## TG 59:5

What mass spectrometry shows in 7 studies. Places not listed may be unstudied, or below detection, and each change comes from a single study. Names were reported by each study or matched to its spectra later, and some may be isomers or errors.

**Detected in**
blood plasma (Homo sapiens) | 1 study
Hep3B cells (Homo sapiens) | 1 study
inguinal adipose tissue (Mus musculus) | 1 study
perigonadal adipose tissue (Mus musculus) | 1 study
liver (Mus musculus) | 1 study
blood plasma (Rattus norvegicus) | 1 study
supraspinatus muscle (Rattus norvegicus) | 1 study
blood serum (Rattus norvegicus) | 1 study

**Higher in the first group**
human Hep3B cells expressing wild-type PNPLA3; oleic acid (24 h) vs basal medium, in wild-type PNPLA3 cells: 2.9-fold (n=12)

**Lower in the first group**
plasma of female mice with experimental autoimmune encephalomyelitis; lauric acid-rich diet vs normal chow, both with vehicle: 2.8-fold (n=9)
serum of adult male and female Sprague-Dawley rats; repeated closed-head impacts vs sham, 4 h after: 2-fold (n=11)